**LIP1P Lipoyl synthase, chloroplastic in Arabidopsis thaliana**

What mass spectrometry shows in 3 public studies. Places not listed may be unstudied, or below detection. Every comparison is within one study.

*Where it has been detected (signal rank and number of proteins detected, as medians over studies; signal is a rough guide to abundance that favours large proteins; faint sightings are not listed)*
- root: #2400 of 4800 (1 study)
- seedling: #3900 of 6100 (1 study)

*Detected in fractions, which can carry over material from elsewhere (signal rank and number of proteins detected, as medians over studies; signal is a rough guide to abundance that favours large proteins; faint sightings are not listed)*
- cell suspension culture, soluble fraction: #1700 of 6000 (1 study)